## CLPR2, ATP-dependent Clp protease proteolytic subunit-related protein 2, chloroplastic, Arabidopsis thaliana

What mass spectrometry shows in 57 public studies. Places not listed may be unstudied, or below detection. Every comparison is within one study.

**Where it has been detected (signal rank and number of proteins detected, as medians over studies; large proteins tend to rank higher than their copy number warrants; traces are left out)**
• shoot | #600 of 4400 (5 studies, 520 to 1100)
• whole plant | #900 of 4600 (5 studies, 510 to 1500)
• rosette | #790 of 3100 (4 studies, 440 to 1200)
• seedling (Arabidopsis thaliana with Actinacidiphila bryophytorum) | #690 of 2400 (1 study)
• seedling (Arabidopsis thaliana with Actinacidiphila cocklensis) | #700 of 2400 (1 study)
• leaf | #710 of 2300 (14 studies, middle half 550 to 910)
• seedling | #980 of 3900 (20 studies, middle half 750 to 1300)
• seed | #2200 of 7800 (1 study)
• root | #2300 of 6600 (5 studies, 1800 to 2700)
• leaf epidermis (Arabidopsis thaliana with Fusarium graminearum) | #1900 of 3600 (1 study)
• cultured cells | #2200 of 4700 (2 studies, 1500 to 2800)
• leaf epidermis | #1900 of 3700 (1 study)
• cell suspension culture | #2400 of 4800 (1 study)

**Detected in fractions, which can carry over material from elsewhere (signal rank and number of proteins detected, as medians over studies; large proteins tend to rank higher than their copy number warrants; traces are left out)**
• cotyledon, soluble fraction | #440 of 1800 (1 study)
• seed, monosomes | #1700 of 5900 (1 study)

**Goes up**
• 48 h vs 26 h after imbibition, in seeds of Arabidopsis thaliana Col-0: 3-fold (n=3)
• clpc1 mutant vs wild type, in seedlings of Arabidopsis thaliana Col-0: 1.6-fold (n=3)
• 24 h white light vs 0 h (etiolated), in whole seedlings of Arabidopsis thaliana Col-0 grown 3 days in the dark: 1.7-fold (n=3)
• 72 h white light vs 0 h (etiolated), in whole seedlings of Arabidopsis thaliana Col-0 grown 3 days in the dark: 2.6-fold (n=3)
• 96 h white light vs 0 h (etiolated), in whole seedlings of Arabidopsis thaliana Col-0 grown 3 days in the dark: 2.7-fold (n=3)
• 150 mM NaCl for 2 days vs untreated, in Col-0, in seedlings of Arabidopsis thaliana Col-0: 1.7-fold (n=3)
• light-grown vs dark-grown, in Arabidopsis thaliana cell suspension cultures: 1.8-fold (n=4)

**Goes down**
• Cvi-0 vs Col-0, imbibed seeds, monosomal fraction, in seeds of Arabidopsis thaliana accession Cvi-0 vs seeds of Arabidopsis thaliana accession Col-0: 2.3-fold (n=3)
• lincomycin vs untreated, in Col-0, in 6-day-old Arabidopsis thaliana Col-0 seedlings: 2.6-fold (n=3)

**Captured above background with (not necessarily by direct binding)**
• GFP-FREE1 pull-down vs GFP alone, in anti-GFP pull-downs from Arabidopsis thaliana seedlings: quantified only in GFP-FREE1 (n=3)
• SWI3D-YFP pull-down vs YFP-only control, in anti-GFP pull-downs from three-week-old Arabidopsis thaliana plants: 2.3-fold (n=3)